CHLRE_17g723650v5, acetyl-CoA C-acyltransferase, Chlamydomonas reinhardtii

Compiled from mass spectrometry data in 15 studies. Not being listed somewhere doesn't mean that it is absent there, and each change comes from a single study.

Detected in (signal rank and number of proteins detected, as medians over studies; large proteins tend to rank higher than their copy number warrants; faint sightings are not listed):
cultured cells	no. 400 of 2600 (12 studies, middle half 260 to 480)

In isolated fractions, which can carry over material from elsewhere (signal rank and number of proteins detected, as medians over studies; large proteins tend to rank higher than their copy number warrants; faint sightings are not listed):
cilia	no. 200 of 1100 (1 study)
cultured cells, membranes	no. 440 of 1800 (1 study)
cultured cells, thylakoids	no. 520 of 2200 (1 study)

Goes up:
Chlamydomonas reinhardtii CC-4349 cells grown photoautotrophically; very low CO2 (24 h) vs high CO2, in wild type: 1.6× (n=6)
Chlamydomonas reinhardtii CC-4349 cells grown photoautotrophically; very low CO2 (24 h) vs high CO2, in CP12 deletion mutant: 1.7× (n=6)